## Eicosanoid release by cPLA2α-knockout mouse dermal fibroblasts re-expressing wild-type cPLA2α

Primary dermal fibroblasts from cPLA2α knockout mice were infected with a virus carrying wild-type cPLA2α or with a control virus. The cells were then scratch-wounded in serum-free medium, and the eicosanoids in the medium were measured. cPLA2α releases arachidonic acid from membrane phospholipids, the first step in making prostaglandins, HETEs and related lipids.

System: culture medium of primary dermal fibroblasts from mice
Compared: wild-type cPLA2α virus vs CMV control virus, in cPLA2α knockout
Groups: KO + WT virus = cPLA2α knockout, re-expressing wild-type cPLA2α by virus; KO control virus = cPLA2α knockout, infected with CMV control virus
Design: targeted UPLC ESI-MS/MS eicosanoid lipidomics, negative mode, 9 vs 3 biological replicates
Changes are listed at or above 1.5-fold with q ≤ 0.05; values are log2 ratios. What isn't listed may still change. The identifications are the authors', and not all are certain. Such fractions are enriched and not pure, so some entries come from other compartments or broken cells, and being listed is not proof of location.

Of 14 compounds tested, 12 were higher and none lower in “KO + WT virus” than in “KO control virus”.

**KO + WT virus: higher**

| Name | Log2 fold change | q |
| --- | --- | --- |
| 6-Keto-prostaglandin F1alpha | +6.1 | 9e-15 |
| PGE2 | +3.0 | 2e-15 |
| PGE1 | +3.0 | 1e-13 |
| TXB2 | +3.0 | 2e-15 |
| 12-HETE | +2.7 | 5e-13 |
| Prostaglandin F2alpha | +2.4 | 8e-12 |
| 8,9-DiHETrE | +2.1 | 8e-09 |
| 14,15-DiHETrE | +1.9 | 3e-11 |
| 11,12-DiHETrE | +1.7 | 5e-11 |
| 5-HETE | +1.4 | 3e-07 |
| Prostaglandin A2 | +1.0 | 5e-09 |
| 15-HETE | +0.6 | 2e-06 |

Restoring cPLA2α raises products of all three branches of arachidonic acid metabolism: cyclooxygenase products such as 6-keto-PGF1α, PGE2 and thromboxane B2, lipoxygenase products such as 12-HETE, and the dihydroxy EET products of the cytochrome P450 route. Because expression is driven by a virus, some products exceed the levels seen in wild-type fibroblasts.